CHLRE_10g458850v5, SRCR domain-containing protein in Chlamydomonas reinhardtii

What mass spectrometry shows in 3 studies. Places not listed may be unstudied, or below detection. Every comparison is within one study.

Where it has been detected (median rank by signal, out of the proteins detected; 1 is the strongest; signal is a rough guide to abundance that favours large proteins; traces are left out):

* cultured cells  rank 7000 of 11000 (1 study)

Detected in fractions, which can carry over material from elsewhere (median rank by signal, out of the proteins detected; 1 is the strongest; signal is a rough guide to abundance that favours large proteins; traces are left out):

* culture medium  rank 14 of 450 (1 study)
* cultured cells, extracellular vesicles  rank 360 of 1400 (1 study)